**Pseudomonas aeruginosa accA Acetyl-coenzyme A carboxylase carboxyl transferase subunit alpha**

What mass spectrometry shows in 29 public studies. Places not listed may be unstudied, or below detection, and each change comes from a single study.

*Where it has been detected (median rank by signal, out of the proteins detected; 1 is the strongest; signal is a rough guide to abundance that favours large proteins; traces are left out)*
• cultured cells — no. 220 of 2400 (23 studies, middle half 190 to 340)
• intracellular in epithelial cells (Pseudomonas aeruginosa with Homo sapiens) — no. 300 of 4200 (1 study)
• cultured cells (Pseudomonas aeruginosa with Pseudomonas phage phiKZ) — no. 270 of 3000 (2 studies, 190 to 360)
• cultured cells (Pseudomonas aeruginosa with Pseudomonas phage WCHPA-P1) — no. 770 of 3400 (1 study)
• cultured cells (Pseudomonas aeruginosa with Achromobacter xylosoxidans) — no. 450 of 840 (1 study)

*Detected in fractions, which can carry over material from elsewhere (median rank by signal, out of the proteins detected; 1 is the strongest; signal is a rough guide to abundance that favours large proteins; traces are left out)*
• cultured cells, soluble fraction — no. 180 of 2200 (1 study)
• cultured cells, extracellular vesicles — no. 210 of 1800 (1 study)
• cultured cells, membranes — no. 410 of 3600 (1 study)

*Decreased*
• 6 h vs 1 h of growth [Pseudomonas aeruginosa PA14 liquid cultures]: 1.6-fold (n=4)
• 10 h vs 1 h of growth [Pseudomonas aeruginosa PA14 liquid cultures]: 1.7-fold (n=4)